Protein abundance in phosphate-starved Arabidopsis thaliana suspension cells (1 to 318 of 3504)

Arabidopsis thaliana cells grown in liquid suspension culture were deprived of phosphate, then freeze-dried, ground and digested for label-free proteomics. Phosphate starvation triggers a well-known response in plants: higher-affinity phosphate transporters, phosphatases that scavenge phosphate from organic molecules, and remodelling of membrane lipids.

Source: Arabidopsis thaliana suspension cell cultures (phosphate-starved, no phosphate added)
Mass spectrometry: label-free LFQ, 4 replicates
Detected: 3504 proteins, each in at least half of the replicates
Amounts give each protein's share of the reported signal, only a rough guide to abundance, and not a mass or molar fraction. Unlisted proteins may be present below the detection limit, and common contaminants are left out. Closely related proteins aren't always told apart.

| rank | gene | description | amount (%) |
| --- | --- | --- | --- |
| 1 | GAPC2 | Glyceraldehyde-3-phosphate dehydrogenase GAPC2, cytosolic | 2.6 |
| 2 | FBA8 | Fructose-bisphosphate aldolase 8, cytosolic | 2 |
| 3 | CTIMC | Triosephosphate isomerase, cytosolic | 1.7 |
| 4 | At5g08690/At5g08670/At5g08680 | ATP synthase subunit beta-2, mitochondrial | 1.2 |
| 5 | HSP90-2 | Heat shock protein 90-2 | 1.2 |
| 6 | ENO2 | Bifunctional enolase 2/transcriptional activator | 1.1 |
| 7 | BIP1 | Heat shock 70 kDa protein BIP1 | 1 |
| 8 | AT1G07930 | GTP binding Elongation factor Tu family protein | 1 |
| 9 | HSP70-3 | Heat shock 70 kDa protein 3 | 0.96 |
| 10 | METK4 | S-adenosylmethionine synthase 4 | 0.86 |
| 11 | ADH1 | Alcohol dehydrogenase class-P | 0.78 |
| 12 | TKL-1 | Transketolase-1, chloroplastic | 0.76 |
| 13 | LOS1 | Elongation factor 2 | 0.72 |
| 14 | HSP90-5 | Heat shock protein 90-5, chloroplastic | 0.71 |
| 15 | SAHH1 | Adenosylhomocysteinase 1 | 0.69 |
| 16 | ATPA | ATP synthase subunit alpha, mitochondrial | 0.69 |
| 17 | ANN1 | Annexin D1 | 0.65 |
| 18 | TUBA6 | Tubulin alpha-6 chain | 0.63 |
| 19 | CPN60A1 | Chaperonin 60 subunit alpha 1, chloroplastic | 0.63 |
| 20 | ASP2 | Aspartate aminotransferase, cytoplasmic isozyme 1 | 0.63 |
| 21 | CPN20 | 20 kDa chaperonin, chloroplastic | 0.58 |
| 22 | At3g58610 | Ketol-acid reductoisomerase, chloroplastic | 0.58 |
| 23 | PGK3 | Phosphoglycerate kinase 3, cytosolic | 0.57 |
| 24 | ACT7 | Actin-7 | 0.53 |
| 25 | TUFA | Elongation factor Tu, mitochondrial | 0.46 |
| 26 | FBA6 | Fructose-bisphosphate aldolase 6, cytosolic | 0.46 |
| 27 | LPD2 | Dihydrolipoyl dehydrogenase 2, mitochondrial | 0.43 |
| 28 | ACO3 | Aconitate hydratase 3, mitochondrial | 0.43 |
| 29 | AT5G62700.1 | tubulin beta chain 3 | 0.43 |
| 30 | P23-1 | Co-chaperone protein p23-1 | 0.43 |
| 31 | CPN60 | Chaperonin CPN60, mitochondrial | 0.41 |
| 32 | PGDH1 | D-3-phosphoglycerate dehydrogenase 1, chloroplastic | 0.4 |
| 33 | CEL3 | Endoglucanase 9 | 0.4 |
| 34 | HSP70-9 | Heat shock 70 kDa protein 9, mitochondrial | 0.39 |
| 35 | MDAR1 | Monodehydroascorbate reductase 1, peroxisomal | 0.38 |
| 36 | AVP1 | Pyrophosphate-energized vacuolar membrane proton pump 1 | 0.37 |
| 37 | At3g62530 | ARM repeat superfamily protein | 0.36 |
| 38 | CDC48A | Cell division control protein 48 homolog A | 0.35 |
| 39 | AHA2 | ATPase 2, plasma membrane-type | 0.35 |
| 40 | CPN60B2 | Chaperonin 60 subunit beta 2, chloroplastic | 0.34 |
| 41 | TRX3 | Thioredoxin H3 | 0.33 |
| 42 | APX1 | L-ascorbate peroxidase 1, cytosolic | 0.33 |
| 43 | At2g20420 | Succinate--CoA ligase [ADP-forming] subunit beta, mitochondrial | 0.33 |
| 44 | GLT1 | Glutamate synthase 1 [NADH], chloroplastic | 0.33 |
| 45 | CICDH | Cytosolic isocitrate dehydrogenase [NADP] | 0.32 |
| 46 | GRF3 | 14-3-3-like protein GF14 psi | 0.32 |
| 47 | RAN1/RAN3/RAN2 | GTP-binding nuclear protein Ran-1 | 0.32 |
| 48 | MS1 | 5-methyltetrahydropteroyltriglutamate--homocysteine methyltransferase 1 | 0.32 |
| 49 | SUS1 | Sucrose synthase 1 | 0.31 |
| 50 | LPCAT2 | Lysophospholipid acyltransferase 2 | 0.31 |
| 51 | AAC1 | ADP,ATP carrier protein 1, mitochondrial | 0.31 |
| 52 | NUCL1 | Nucleolin 1 | 0.31 |
| 53 | CYP18-4 | Peptidyl-prolyl cis-trans isomerase CYP18-4 | 0.31 |
| 54 | CPN10 | 10 kDa chaperonin, mitochondrial | 0.29 |
| 55 | AAC2/AAC3 | ADP,ATP carrier protein 2, mitochondrial | 0.29 |
| 56 | MDH2 | Malate dehydrogenase 2, cytoplasmic | 0.29 |
| 57 | PLDALPHA1 | Phospholipase D alpha 1 | 0.28 |
| 58 | At2g31390 | Probable fructokinase-1 | 0.28 |
| 59 | VHA-A | V-type proton ATPase catalytic subunit A | 0.27 |
| 60 | GRF1 | 14-3-3-like protein GF14 chi | 0.27 |
| 61 | At5g22880/At3g46030/At1g07790/… | Histone H2B.10 | 0.27 |
| 62 | GSTF10 | Glutathione S-transferase F10 | 0.25 |
| 63 | GDH2 | Glutamate dehydrogenase 2 | 0.25 |
| 64 | VDAC3 | Mitochondrial outer membrane protein porin 3 | 0.25 |
| 65 | CAM6/CAM7 | Calmodulin-6 | 0.24 |
| 66 | PGM1 | 2,3-bisphosphoglycerate-independent phosphoglycerate mutase 1 | 0.24 |
| 67 | EXLA1 | Expansin-like A1 | 0.23 |
| 68 | HSP70-10 | Heat shock 70 kDa protein 10, mitochondrial | 0.23 |
| 69 | RBG8 | Glycine-rich RNA-binding protein 8 | 0.23 |
| 70 | TUBB4 | Tubulin beta-4 chain | 0.23 |
| 71 | MPPalpha1 | Probable mitochondrial-processing peptidase subunit alpha-1, mitochondrial | 0.23 |
| 72 | FBA3 | Fructose-bisphosphate aldolase 3, chloroplastic | 0.23 |
| 73 | PAP25 | Purple acid phosphatase 25 | 0.23 |
| 74 | RPS27AC/RPS27AB/RPS27AA | Ubiquitin-ribosomal protein eS31x fusion protein | 0.23 |
| 75 | CHC1 | Clathrin heavy chain 1 | 0.23 |
| 76 | PGK1 | Phosphoglycerate kinase 1, chloroplastic | 0.22 |
| 77 | RPL4A | Large ribosomal subunit protein uL4z | 0.22 |
| 78 | NDK1 | Nucleoside diphosphate kinase 1 | 0.22 |
| 79 | CYP18-3 | Peptidyl-prolyl cis-trans isomerase CYP18-3 | 0.21 |
| 80 | RGP2 | UDP-arabinopyranose mutase 2 | 0.21 |
| 81 | MPPbeta | Probable mitochondrial-processing peptidase subunit beta, mitochondrial | 0.21 |
| 82 | GAD1 | Glutamate decarboxylase 1 | 0.21 |
| 83 | CNX1 | Calnexin homolog 1 | 0.2 |
| 84 | THRRS | Threonine--tRNA ligase, mitochondrial 1 | 0.2 |
| 85 | AT3G55410 | 2-oxoglutarate dehydrogenase%2C E1 component | 0.2 |
| 86 | PHT1-4 | Inorganic phosphate transporter 1-4 | 0.2 |
| 87 | GLN1-3 | Glutamine synthetase cytosolic isozyme 1-3 | 0.2 |
| 88 | RPL9B | Large ribosomal subunit protein uL6z/uL6y | 0.2 |
| 89 | RPSaA | Small ribosomal subunit protein uS2z | 0.2 |
| 90 | TCTP1 | Translationally-controlled tumor protein 1 | 0.19 |
| 91 | VHA-B1/VHA-B3 | V-type proton ATPase subunit B1 | 0.19 |
| 92 | ADH2 | Alcohol dehydrogenase class-3 | 0.19 |
| 93 | CSY4 | Citrate synthase 4, mitochondrial | 0.19 |
| 94 | CYTB5-E | Cytochrome b5 isoform E | 0.19 |
| 95 | At1g53240 | Malate dehydrogenase 1, mitochondrial | 0.19 |
| 96 | AT3G52990 | Pyruvate kinase family protein | 0.19 |
| 97 | VDAC1 | Mitochondrial outer membrane protein porin 1 | 0.19 |
| 98 | CAT3 | Catalase-3 | 0.18 |
| 99 | SDH1-1 | Succinate dehydrogenase [ubiquinone] flavoprotein subunit 1, mitochondrial | 0.18 |
| 100 | At3g52300 | ATP synthase subunit d, mitochondrial | 0.17 |
| 101 | CAND1 | Cullin-associated NEDD8-dissociated protein 1 | 0.17 |
| 102 | At2g21870 | Probable ATP synthase 24 kDa subunit, mitochondrial | 0.17 |
| 103 | UGP2 | UTP--glucose-1-phosphate uridylyltransferase 2 | 0.17 |
| 104 | RPL22B | Large ribosomal subunit protein eL22z | 0.17 |
| 105 | ARF1 | ADP-ribosylation factor 1 | 0.17 |
| 106 | PDC1 | Pyruvate decarboxylase 1 | 0.17 |
| 107 | SQD1 | UDP-sulfoquinovose synthase, chloroplastic | 0.16 |
| 108 | TIF4A-2/TIF4A-3 | Eukaryotic initiation factor 4A-2 | 0.16 |
| 109 | PDH2 | Pyruvate dehydrogenase E1 component subunit beta-1, mitochondrial | 0.16 |
| 110 | At3g62120 | Proline--tRNA ligase, cytoplasmic | 0.16 |
| 111 | HSP90-7 | Endoplasmin homolog | 0.16 |
| 112 | OASA1 | Cysteine synthase 1 | 0.16 |
| 113 | RPL8A | Large ribosomal subunit protein uL2z | 0.16 |
| 114 | SEC31B | Protein transport protein SEC31 homolog B | 0.16 |
| 115 | APX3 | L-ascorbate peroxidase 3 | 0.15 |
| 116 | At1g57720 | Probable elongation factor 1-gamma 2 | 0.15 |
| 117 | At1g74260 | Probable phosphoribosylformylglycinamidine synthase, chloroplastic/mitochondrial | 0.15 |
| 118 | SGPP | Haloacid dehalogenase-like hydrolase domain-containing protein Sgpp | 0.15 |
| 119 | ATJ3 | Chaperone protein dnaJ 3 | 0.15 |
| 120 | NTR2 | Thioredoxin reductase 2 | 0.15 |
| 121 | PPC1 | Phosphoenolpyruvate carboxylase 1 | 0.15 |
| 122 | PSAT1 | Phosphoserine aminotransferase 1, chloroplastic | 0.15 |
| 123 | At5g26710 | Glutamate--tRNA ligase, cytoplasmic | 0.15 |
| 124 | HTR2/At1g13370/At5g65350 | Histone H3.1 | 0.15 |
| 125 | AOX1A/AOX1B | Ubiquinol oxidase 1a, mitochondrial | 0.15 |
| 126 | HSP70-1 | Heat shock 70 kDa protein 1 | 0.15 |
| 127 | AT1G14810 | semialdehyde dehydrogenase family protein | 0.15 |
| 128 | RPS15AD | Small ribosomal subunit protein uS8x | 0.14 |
| 129 | HSP70-14 | Heat shock 70 kDa protein 14 | 0.14 |
| 130 | RPS4B/RPS4A/RPS4D | Small ribosomal subunit protein eS4y | 0.14 |
| 131 | RPS3C | Small ribosomal subunit protein uS3x | 0.14 |
| 132 | IDH1 | Isocitrate dehydrogenase [NAD] regulatory subunit 1, mitochondrial | 0.14 |
| 133 | At5g13450 | ATP synthase subunit O, mitochondrial | 0.14 |
| 134 | THFS | Formate--tetrahydrofolate ligase | 0.14 |
| 135 | CCT3 | T-complex protein 1 subunit gamma | 0.14 |
| 136 | CCT8 | T-complex protein 1 subunit theta | 0.14 |
| 137 | AT4G22690 | cytochrome P450%2C family 706%2C subfamily A%2C polypeptide 2 | 0.14 |
| 138 | RPL7B | Large ribosomal subunit protein uL30y | 0.14 |
| 139 | CLPC2 | Chaperone protein ClpC2, chloroplastic | 0.13 |
| 140 | CCT7 | T-complex protein 1 subunit eta | 0.13 |
| 141 | HSP90-1 | Heat shock protein 90-1 | 0.13 |
| 142 | CCT4 | T-complex protein 1 subunit delta | 0.13 |
| 143 | RPL12B | Large ribosomal subunit protein uL11y | 0.13 |
| 144 | ALATS | Alanine--tRNA ligase | 0.13 |
| 145 | IAR4 | Pyruvate dehydrogenase E1 component subunit alpha-2, mitochondrial | 0.13 |
| 146 | RPS8A | Small ribosomal subunit protein eS8z | 0.13 |
| 147 | RPL13B | Large ribosomal subunit protein eL13z | 0.13 |
| 148 | RPS20B | Small ribosomal subunit protein uS10y | 0.13 |
| 149 | RPS9B | Small ribosomal subunit protein uS4z | 0.13 |
| 150 | DTC | Mitochondrial dicarboxylate/tricarboxylate transporter DTC | 0.13 |
| 151 | PGM2 | Probable 2,3-bisphosphoglycerate-independent phosphoglycerate mutase 2 | 0.13 |
| 152 | AT5G13420.1 | Aldolase-type TIM barrel family protein | 0.12 |
| 153 | PDIL1-2 | Protein disulfide isomerase-like 1-2 | 0.12 |
| 154 | RPL18C | Large ribosomal subunit protein eL18x | 0.12 |
| 155 | UGD3 | UDP-glucose 6-dehydrogenase 3 | 0.12 |
| 156 | At2g27730 | Uncharacterized protein At2g27730, mitochondrial | 0.12 |
| 157 | AT5G11200 | DEAD/DEAH box RNA helicase family protein | 0.12 |
| 158 | SPS1 | Sucrose-phosphate synthase 1 | 0.12 |
| 159 | LAP1 | Leucine aminopeptidase 1 | 0.12 |
| 160 | ARP1 | Large ribosomal subunit protein uL3z | 0.12 |
| 161 | At5g19440 | NAD(P)-binding Rossmann-fold superfamily protein | 0.12 |
| 162 | At2g38770 | P-loop containing nucleoside triphosphate hydrolases superfamily protein | 0.12 |
| 163 | PED1 | 3-ketoacyl-CoA thiolase 2, peroxisomal | 0.11 |
| 164 | ALS | Acetolactate synthase, chloroplastic | 0.11 |
| 165 | PP16-2 | 16 kDa phloem protein 2 | 0.11 |
| 166 | PKP1 | Plastidial pyruvate kinase 1, chloroplastic | 0.11 |
| 167 | SUS4 | Sucrose synthase 4 | 0.11 |
| 168 | HSP70-6 | Heat shock 70 kDa protein 6, chloroplastic | 0.11 |
| 169 | FBA1 | Fructose-bisphosphate aldolase 1, chloroplastic | 0.11 |
| 170 | At2g21390 | Coatomer subunit alpha-2 | 0.11 |
| 171 | PFP-ALPHA2 | Pyrophosphate--fructose 6-phosphate 1-phosphotransferase subunit alpha 2 | 0.11 |
| 172 | MDH1 | Malate dehydrogenase 1, cytoplasmic | 0.11 |
| 173 | FKBP62 | Peptidyl-prolyl cis-trans isomerase FKBP62 | 0.11 |
| 174 | RPP0B/RPP0A | Large ribosomal subunit protein uL10y | 0.11 |
| 175 | RACK1A | Small ribosomal subunit protein RACK1z | 0.11 |
| 176 | PRXIIF | Peroxiredoxin-2F, mitochondrial | 0.11 |
| 177 | AIG2LB | AIG2-like protein B | 0.1 |
| 178 | GAPC1 | Glyceraldehyde-3-phosphate dehydrogenase GAPC1, cytosolic | 0.1 |
| 179 | ATPC | ATP synthase subunit gamma, mitochondrial | 0.1 |
| 180 | MFP2 | Peroxisomal fatty acid beta-oxidation multifunctional protein MFP2 | 0.1 |
| 181 | At5g19510 | Elongation factor 1-beta 2 | 0.1 |
| 182 | RPL14B | Large ribosomal subunit protein eL14y | 0.1 |
| 183 | PGD3 | 6-phosphogluconate dehydrogenase, decarboxylating 3, chloroplastic | 0.1 |
| 184 | ACO1 | Aconitate hydratase 1 | 0.1 |
| 185 | CYP19-1 | Peptidyl-prolyl cis-trans isomerase CYP19-1 | 0.1 |
| 186 | GPX6 | Probable phospholipid hydroperoxide glutathione peroxidase 6, mitochondrial | 0.1 |
| 187 | CCT6A | T-complex protein 1 subunit zeta 1 | 0.1 |
| 188 | TPP2 | Tripeptidyl-peptidase 2 | 0.1 |
| 189 | At5g55070 | Dihydrolipoyllysine-residue succinyltransferase component of 2-oxoglutarate dehydrogenase complex 1, mitochondrial | 0.1 |
| 190 | RPL5B | Large ribosomal subunit protein uL18y | 0.099 |
| 191 | At4g27585 | SPFH/Band 7/PHB domain-containing membrane-associated protein family | 0.098 |
| 192 | HSP90-6 | Heat shock protein 90-6, mitochondrial | 0.098 |
| 193 | At3g11710 | Lysine--tRNA ligase, cytoplasmic | 0.098 |
| 194 | CAC2 | Biotin carboxylase, chloroplastic | 0.097 |
| 195 | CYC1-2 | Cytochrome c1 2, heme protein, mitochondrial | 0.097 |
| 196 | GAMMACA2 | Gamma carbonic anhydrase 2, mitochondrial | 0.097 |
| 197 | VHA-E1 | V-type proton ATPase subunit E1 | 0.097 |
| 198 | ACO2 | Aconitate hydratase 2, mitochondrial | 0.097 |
| 199 | CAD5 | Cinnamyl alcohol dehydrogenase 5 | 0.096 |
| 200 | At1g56110 | NOP56-like pre RNA processing ribonucleoprotein | 0.096 |
| 201 | SIR | Assimilatory sulfite reductase (ferredoxin), chloroplastic | 0.096 |
| 202 | ACT2/ACT8 | Actin-2 | 0.096 |
| 203 | AER | NADPH-dependent oxidoreductase 2-alkenal reductase | 0.096 |
| 204 | APS1 | ATP sulfurylase 1, chloroplastic | 0.095 |
| 205 | CCT5 | T-complex protein 1 subunit epsilon | 0.095 |
| 206 | GSTF9 | Glutathione S-transferase F9 | 0.094 |
| 207 | AATP2 | ADP,ATP carrier protein 2, chloroplastic | 0.093 |
| 208 | CCT1 | T-complex protein 1 subunit alpha | 0.093 |
| 209 | TS1 | Threonine synthase 1, chloroplastic | 0.092 |
| 210 | CYS1 | Cysteine proteinase inhibitor 1 | 0.092 |
| 211 | TSN1 | Ribonuclease TUDOR 1 | 0.092 |
| 212 | EXLA3 | Expansin-like A3 | 0.092 |
| 213 | CCT2 | T-complex protein 1 subunit beta | 0.091 |
| 214 | YchF1 | Obg-like ATPase 1 | 0.091 |
| 215 | ISPH | 4-hydroxy-3-methylbut-2-enyl diphosphate reductase, chloroplastic | 0.09 |
| 216 | CYP73A5 | Trans-cinnamate 4-monooxygenase | 0.09 |
| 217 | FDH1 | Formate dehydrogenase, chloroplastic/mitochondrial | 0.089 |
| 218 | THI1 | Thiamine thiazole synthase, chloroplastic | 0.089 |
| 219 | EMB1144 | Chorismate synthase, chloroplastic | 0.089 |
| 220 | PDF2.3 | Defensin-like protein 1 | 0.089 |
| 221 | At3g13930 | Dihydrolipoyllysine-residue acetyltransferase component 2 of pyruvate dehydrogenase complex, mitochondrial | 0.088 |
| 222 | RPS3AA | Small ribosomal subunit protein eS1z | 0.088 |
| 223 | ASE1 | Amidophosphoribosyltransferase 1, chloroplastic | 0.088 |
| 224 | IMDH3 | 3-isopropylmalate dehydrogenase 3, chloroplastic | 0.088 |
| 225 | At3g13860 | Chaperonin CPN60-like 2, mitochondrial | 0.088 |
| 226 | FIB2 | rRNA 2'-O-methyltransferase fibrillarin 2 | 0.087 |
| 227 | PYRE-F | Uridine 5'-monophosphate synthase | 0.087 |
| 228 | GSTF6 | Glutathione S-transferase F6 | 0.087 |
| 229 | CRT1 | Calreticulin-1 | 0.087 |
| 230 | BAG7 | BAG family molecular chaperone regulator 7 | 0.086 |
| 231 | METK3 | S-adenosylmethionine synthase 3 | 0.086 |
| 232 | MDAR5 | Monodehydroascorbate reductase, chloroplastic/mitochondrial | 0.086 |
| 233 | RPL11B/RPL11A | Large ribosomal subunit protein uL5y/uL5x/uL5w | 0.086 |
| 234 | GRF10 | 14-3-3-like protein GF14 epsilon | 0.085 |
| 235 | RPL13AB | Large ribosomal subunit protein uL13y | 0.085 |
| 236 | LON1 | Lon protease homolog 1, mitochondrial | 0.085 |
| 237 | RPL10AB | Large ribosomal subunit protein uL1y | 0.085 |
| 238 | At1g70730 | Probable phosphoglucomutase, cytoplasmic 2 | 0.085 |
| 239 | GRF6 | 14-3-3-like protein G-BOX factor 14 lambda | 0.084 |
| 240 | FLA13 | Fasciclin-like arabinogalactan protein 13 | 0.083 |
| 241 | IIL1 | 3-isopropylmalate dehydratase large subunit, chloroplastic | 0.083 |
| 242 | ASP1 | Aspartate aminotransferase, mitochondrial | 0.083 |
| 243 | EBP1 | ERBB-3 BINDING PROTEIN 1 | 0.082 |
| 244 | ADK1 | Adenylate kinase 4 | 0.082 |
| 245 | At2g32240 | early endosome antigen | 0.082 |
| 246 | RPS26C | Small ribosomal subunit protein eS26x | 0.081 |
| 247 | AT3G17020 | Adenine nucleotide alpha hydrolases-like superfamily protein | 0.081 |
| 248 | RPN1A | 26S proteasome non-ATPase regulatory subunit 2 homolog A | 0.081 |
| 249 | AKR2B | Ankyrin repeat domain-containing protein 2B | 0.081 |
| 250 | AT5G19780.1 | tubulin alpha-5 | 0.081 |
| 251 | GRF8 | 14-3-3-like protein G-BOX factor 14 kappa | 0.081 |
| 252 | PDIL2-1 | Protein disulfide-isomerase like 2-1 | 0.081 |
| 253 | At5g48480 | Uncharacterized protein At5g48480 | 0.08 |
| 254 | PAB8 | Polyadenylate-binding protein 8 | 0.08 |
| 255 | At2g33210 | Chaperonin CPN60-like 1, mitochondrial | 0.08 |
| 256 | At4g10320 | Isoleucine--tRNA ligase, cytoplasmic | 0.08 |
| 257 | RPL6B/RPL6C | Large ribosomal subunit protein eL6y | 0.08 |
| 258 | At5g08300 | Succinate--CoA ligase [ADP-forming] subunit alpha-1, mitochondrial | 0.079 |
| 259 | PURA | Adenylosuccinate synthetase, chloroplastic | 0.079 |
| 260 | CYP20-3 | Peptidyl-prolyl cis-trans isomerase CYP20-3, chloroplastic | 0.079 |
| 261 | HINT1 | Adenylylsulfatase HINT1 | 0.079 |
| 262 | PRXIIE | Peroxiredoxin-2E, chloroplastic | 0.078 |
| 263 | UBA2 | Ubiquitin-activating enzyme E1 2 | 0.078 |
| 264 | ALAAT1 | Alanine aminotransferase 1, mitochondrial | 0.078 |
| 265 | RPL26A | Large ribosomal subunit protein uL24z | 0.078 |
| 266 | GSH1 | Glutamate--cysteine ligase, chloroplastic | 0.078 |
| 267 | RPS5A | Small ribosomal subunit protein uS7z | 0.077 |
| 268 | At5g27470 | Serine--tRNA ligase, cytoplasmic | 0.077 |
| 269 | At5g13850 | Nascent polypeptide-associated complex subunit alpha-like protein 3 | 0.077 |
| 270 | SAR1A | Small COPII coat GTPase SAR1A | 0.077 |
| 271 | VDAC2 | Mitochondrial outer membrane protein porin 2 | 0.077 |
| 272 | AXS1 | UDP-D-apiose/UDP-D-xylose synthase 1 | 0.077 |
| 273 | RPS6B | Small ribosomal subunit protein eS6y | 0.077 |
| 274 | FUM1 | Fumarate hydratase 1, mitochondrial | 0.076 |
| 275 | GSTU19 | Glutathione S-transferase U19 | 0.076 |
| 276 | At2g03510 | SPFH/Band 7/PHB domain-containing membrane-associated protein family | 0.076 |
| 277 | TOM40-1 | Mitochondrial import receptor subunit TOM40-1 | 0.076 |
| 278 | NDPK3 | Nucleoside diphosphate kinase III, chloroplastic/mitochondrial | 0.076 |
| 279 | GRF2 | 14-3-3-like protein GF14 omega | 0.075 |
| 280 | RPS14B | Small ribosomal subunit protein uS11y | 0.075 |
| 281 | PKP3 | Plastidial pyruvate kinase 3, chloroplastic | 0.075 |
| 282 | RPN3A | 26S proteasome non-ATPase regulatory subunit 3 homolog A | 0.074 |
| 283 | AT1G48860.1 | RNA 3-terminal phosphate cyclase/enolpyruvate transferase%2C alpha/beta | 0.074 |
| 284 | RPL7AB | Large ribosomal subunit protein eL8y | 0.074 |
| 285 | RPL30B | Large ribosomal subunit protein eL30y | 0.074 |
| 286 | TMN9 | Transmembrane 9 superfamily member 9 | 0.073 |
| 287 | ATX1 | Copper transport protein ATX1 | 0.073 |
| 288 | AT5G56350.1 | Pyruvate kinase family protein | 0.073 |
| 289 | AT5G17710.3 | Co-chaperone GrpE family protein | 0.073 |
| 290 | SYNC1 | Asparagine--tRNA ligase, cytoplasmic 1 | 0.073 |
| 291 | RBG2 | Glycine-rich RNA-binding protein 2, mitochondrial | 0.073 |
| 292 | ALDH2B4 | Aldehyde dehydrogenase family 2 member B4, mitochondrial | 0.073 |
| 293 | rbcL | Ribulose bisphosphate carboxylase large chain | 0.072 |
| 294 | DHAR1 | Glutathione S-transferase DHAR1, mitochondrial | 0.072 |
| 295 | PCNA | Proliferating cellular nuclear antigen 1 | 0.072 |
| 296 | RPT4B | 26S proteasome regulatory subunit S10B homolog B | 0.072 |
| 297 | CYTC-2 | Cytochrome c-2 | 0.072 |
| 298 | RPT5A | 26S proteasome regulatory subunit 6A homolog A | 0.072 |
| 299 | GSA2 | Glutamate-1-semialdehyde 2,1-aminomutase 2, chloroplastic | 0.072 |
| 300 | AT5G63680 | Pyruvate kinase family protein | 0.072 |
| 301 | RPL23A | Large ribosomal subunit protein uL14x/uL14z/uL14y | 0.071 |
| 302 | ASP5 | Aspartate aminotransferase, chloroplastic | 0.071 |
| 303 | LPD1 | Dihydrolipoyl dehydrogenase 1, chloroplastic | 0.071 |
| 304 | KAS1 | 3-oxoacyl-[acyl-carrier-protein] synthase I, chloroplastic | 0.071 |
| 305 | PDIL1-4 | Protein disulfide isomerase-like 1-4 | 0.071 |
| 306 | GLDH | L-galactono-1,4-lactone dehydrogenase, mitochondrial | 0.07 |
| 307 | RPL32A | Large ribosomal subunit protein eL32z | 0.07 |
| 308 | ACBP6 | Acyl-CoA-binding domain-containing protein 6 | 0.07 |
| 309 | PGD2 | 6-phosphogluconate dehydrogenase, decarboxylating 2 | 0.07 |
| 310 | APM1 | Aminopeptidase M1 | 0.07 |
| 311 | CBR2 | NADH-cytochrome b5 reductase-like protein | 0.07 |
| 312 | RPS18A | Small ribosomal subunit protein uS13z/uS13y/uS13x | 0.07 |
| 313 | RPN2 | Dolichyl-diphosphooligosaccharide--protein glycosyltransferase subunit 2 | 0.069 |
| 314 | VTC4 | Inositol-phosphate phosphatase | 0.069 |
| 315 | AT4G22010.1 | SKU5 similar 4 | 0.068 |
| 316 | RPL27B | Large ribosomal subunit protein eL27y | 0.068 |
| 317 | SAM1 | S-adenosylmethionine synthase 1 | 0.068 |
| 318 | PUMP1 | Mitochondrial uncoupling protein 1 | 0.068 |

The most abundant proteins are glycolytic enzymes (GAPC2, FBA8, cytosolic triosephosphate isomerase, enolase, PGK3) and chaperones (HSP90, HSP70, BIP1), which is typical of fast-growing plant cell cultures. Alcohol dehydrogenase ADH1 is also among the top.